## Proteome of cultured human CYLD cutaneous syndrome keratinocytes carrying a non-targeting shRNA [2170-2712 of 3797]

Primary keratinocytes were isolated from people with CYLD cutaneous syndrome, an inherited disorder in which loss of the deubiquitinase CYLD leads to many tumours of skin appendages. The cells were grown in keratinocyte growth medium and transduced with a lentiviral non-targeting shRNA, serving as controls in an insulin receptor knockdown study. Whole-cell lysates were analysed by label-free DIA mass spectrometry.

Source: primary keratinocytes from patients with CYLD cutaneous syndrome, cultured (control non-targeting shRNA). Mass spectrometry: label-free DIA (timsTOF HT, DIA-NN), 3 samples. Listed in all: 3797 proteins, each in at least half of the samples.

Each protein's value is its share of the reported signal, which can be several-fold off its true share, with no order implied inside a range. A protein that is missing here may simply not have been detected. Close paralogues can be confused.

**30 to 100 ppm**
ABAT; ABHD12; ABR; ACADSB; ACBD3; ACOT13; ACTR10; ACTR1B; ADAM17; ADNP; AFAP1; AGO2; AGPAT5; AIP; AJUBA; AK4; AKT1; ALDH16A1; ALDH6A1; ANO10; AP1G2; AP1M2.
APOBEC3C; APP; ARAF; ARGLU1; ARHGEF40; ARIH1; ARL2; ARPIN; ASMTL; ATG7; ATP6AP1; BABAM2; BAG6; BCAM; BOP1; BPHL; BPNT2; BRD4; C11orf98; C19orf53; CASC3; CCDC22.
CCDC9B; CCN1; CD2BP2; CD47; CDH3; CDK2; CEP170; CERT1; CHMP5; CHMP6; CHORDC1; CIAO1; CLCN7; CLIP2; CLTA; CLYBL; CNOT2; COMTD1; COPZ1; CORO7; CRKL; CRTAP.
CSNK1D; CTBP2; CTTNBP2NL; CUL3; CUL7; CWC15; CXADR; DAB2; DBI; DCD; DCTD; DCUN1D1; DDI2; DDX18; DDX27; DDX47; DECR2; DGLUCY; DHRS7B; DHX30; DHX38; DIABLO.
DNAJC19; DOCK7; DPP7; DSG3; DTX3L; DUSP3; DUT; ECI2; ECPAS; EDC3; EHHADH; EIF2B4; EIF4E2; ELP3; EMC8; EML2; EML4; EPS15L1; ERMP1; EVPL; EXOC2; EXOC5.
EXOC6B; EXOC7; EXOC8; EXOSC10; EXOSC3; EXT2; F3; FAF1; FAHD2A; FAM3C; FARP1; FAT1; FERMT1; FTSJ3; FUNDC2; GABARAP; GADD45GIP1; GAK; GAPVD1; GET4; GIT2; GLUL.
GNA13; GNL3; GNPAT; GOLGB1; GOLT1B; GORASP2; GPX8; GRIPAP1; GTF2F1; HDAC1; HECTD1; HMBS; HMOX2; HNRNPLL; HRAS; HRNR; HSD17B7; HSD17B8; HSDL1; HTRA2; ILVBL; IPO4.
ISOC2; ITCH; ITGB3; ITPR3; JAGN1; KCNJ5; KIAA2013; KIF1B; KIF1C; KIF3B; KLC2; KLC4; L2HGDH; LAMB2; LARP1; LARP4; LAS1L; LGALS8; LHPP; LIG3; LIMK2; LLGL1.
LSM14B; LSM6; LUC7L3; MAOB; MAP1S; MAP2K1; MAP2K3; MARCHF5; MARVELD3; MCCC1; MCMBP; MCU; METTL13; MFAP1; MIA3; MICAL1; MICOS13; MID1; MIPEP; MLF2; MRPL14; MRPL17.
MRPL24; MRPL28; MRPL41; MRPL47; MRPL58; MRPS18A; MRPS18B; MRPS33; MRPS7; MRPS9; MSTO1; MT-ATP6; MTHFD2; MTLN; MTSS2; MYEF2; MYG1; NADSYN1; NARS2; NCOA5; NCOR2; NDUFB4.
NDUFB5; NDUFV3; NEDD4L; NFKB2; NFS1; NHERF1; NIF3L1; NOP53; NOTCH1; NQO2; NT5C2; NTPCR; NUDCD2; NUMB; NUP155; NUP160; NUP205; NUP85; NUP88; NXF1; OCIAD2; OCRL.
OGFR; OGT; OPLAH; OPTN; OXR1; PACS1; PDCD4; PDE12; PDHX; PDP1; PELO; PEX11B; PHLDA3; PI4KA; PIK3R1; PIN1; PIR; PLCG1; PLRG1; PMM1; PNPLA6; POFUT1.
POGLUT1; POGLUT2; POLDIP3; PPFIA1; PPFIBP1; PPID; PPIH; PPIL1; PPM1B; PPP1R12C; PPP1R9B; PPP4R1; PPP6C; PPP6R3; PRKAG1; PSMF1; PSMG1; PSMG2; PTPN12; PTPN2; PTPRF; PYCR1.
Uncharacterized protein FLJ45252 (Q6ZSR9); QTRT1; RAB12; RAB33B; RAB34; RAB4A; RAB8B; RAB9A; RABGAP1; RAD23B; RALB; RAP2B; RBFOX2; RBX1; RDH14; RETREG3; RFT1; RMDN1; S100A6; SAFB2; SBF1; SCAF11.
SCAMP4; SCCPDH; SCO1; SDCBP; SENP3; SEPTIN6; SH3PXD2A; SHC1; SHPK; SKP1; SLC12A2; SLC25A10; SLC27A4; SLC35F6; SLC9A1; SLMAP; SMARCC1; SNAP29; SNX27; SNX4; SORBS3; SOS1.
SPATS2L; SRI; STAT2; STAU2; STRIP1; STXBP2; SUPT6H; SYAP1; SYNGR2; TAMM41; TAOK3; TARS2; TBC1D2; TBC1D5; TBCD; TEAD1; TEP1; TEX10; TEX264; THEM6; THOC3; THUMPD3.
TIA1; TJAP1; TKFC; TM7SF3; TM9SF4; TMEM14C; TMEM205; TMEM97; TOLLIP; TOP2B; TP53BP1; TPD52L1; TRAPPC3; TRIP4; TRMT10C; TRMT5; TSFM; TSPYL5; U2SURP; UBA5; UBE2R2; UBE3C.
UBLCP1; UBXN1; UCHL5; USP10; UTP14A; UTP3; UTRN; VAMP7; VPS16; VPS33A; VPS4A; VTA1; VTI1B; WASHC2A; WASHC5; WBP11; WDR12; WDR43; WDR44; WDR91; XPNPEP3; XPO7.
YLPM1; ZC2HC1A; ZC3H14; ZFR.

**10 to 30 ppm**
ACY1; AFAP1L2; AGA; AGPAT1; ALPL; ARMCX3; AUP1; B3GAT3; BABAM1; BCKDK; BDH2; CAP2; CASK; CBR4; CCDC93; CLASP2; CLPX; CMBL; COMMD2.
CPA4; DARS2; DCAF7; DDX52; DENND2B; DHX29; DLL1; DNMT1; DYNLT1; ECHDC3; EEF1E1; EIF2D; ELP1; EMC3; ERAP2; ERBB2; ERGIC1; FADS3; GFM2.
GMFB; GSK3A; HBS1L; HDAC6; HEBP2; IGF2R; IK; IMP4; IMPA2; IMPDH1; INPPL1; KANK1; KCMF1; KDM3B; KDSR; KIF2A; LCLAT1; LEMD3; LNPEP.
LOXL2; LSR; MAOA; MECP2; MRPL27; MRPL30; MRPL40; MRPL55; MRPS35; MSRB3; MTMR6; MTRES1; MTREX; MTX1; MTX2; MYO5A; NCK1; NDUFAF2; NDUFB3.
NIFK; NOB1; NOP14; NUDT10/NUDT11; PADI2; PAK1; PARD3; PDCD11; PDS5B; PFDN2; PIGS; PIN4; PNKP; POFUT2; POLB; POP1; PPM1F; PPP4C; PRP4K.
PTGES2; RABL6; RBM10; RBM22; RBM34; REEP3; REL; RHBDF2; RIPK1; RNMT; RPRD1B; RRAGC; RRP1; RTF2; SAMHD1; SCYL2; SDK2; SEC24A; SEPTIN10.
SH3BP1; SIPA1L1; SLC20A2; SMARCA1; SNU13; SNX33; SRPK1; SRPK2; SRSF11; STIM2; STX17; SUMF1; SUN1; TACO1; TBL1XR1; TMED3; TOM1; TRAPPC1; TRIM56.
TTC4; UFC1; UROD; USP15; VMP1; VSNL1; ZC3H11A; ZC3H4; ZMAT2; ZNF622.